Title: Retreg3 (Fam134c protein) in Rattus norvegicus

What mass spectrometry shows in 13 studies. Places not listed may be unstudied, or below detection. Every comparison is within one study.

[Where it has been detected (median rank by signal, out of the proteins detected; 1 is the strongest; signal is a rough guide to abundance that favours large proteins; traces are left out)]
testis	no. 2600 of 5600 (1 study)
kidney	no. 2700 of 5100 (1 study)
skeletal muscle	no. 2300 of 3400 (1 study)
NR8383 cells	no. 3300 of 6000 (1 study)
glomerulus	no. 3500 of 6200 (1 study)
cerebellum molecular layer	no. 3500 of 5100 (1 study)
cultured neuronal cells	no. 4200 of 6300 (1 study)
lung	no. 4600 of 7600 (2 studies, 2300 to 7000)
bone marrow mesenchymal stromal cells	no. 4600 of 7300 (1 study)
hippocampus	no. 5000 of 8500 (2 studies, 4900 to 5100)
heart	no. 4500 of 6700 (1 study)
INS-1E cells	no. 5900 of 10000 (1 study)

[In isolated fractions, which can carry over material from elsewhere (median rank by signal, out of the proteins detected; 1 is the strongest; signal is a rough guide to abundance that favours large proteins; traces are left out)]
liver, microsomes	no. 910 of 5400 (1 study)

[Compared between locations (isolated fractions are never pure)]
Rattus norvegicus INS-1E cells; membrane fraction vs total lysate: 2x higher (n=3)

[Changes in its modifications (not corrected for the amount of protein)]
S313 phosphorylation (B2GV94): differentiated rat L6 myotubes; hyperosmotic stress vs untreated: 2.4x higher (n=3)
S320 phosphorylation (B2GV94): differentiated rat L6 myotubes; hyperosmotic stress vs untreated: 2.6x higher (n=3)